40S ribosomal protein S19 (DMRTC2) in Felis catus

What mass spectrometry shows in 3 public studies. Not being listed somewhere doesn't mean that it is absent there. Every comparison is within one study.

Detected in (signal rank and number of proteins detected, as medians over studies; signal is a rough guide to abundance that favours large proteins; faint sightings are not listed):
* oocytes; #590 of 3200 (1 study)
* connective tissue; #500 of 1800 (1 study)
* blood serum; #500 of 1600 (1 study)
* skeletal muscle; #650 of 2100 (1 study)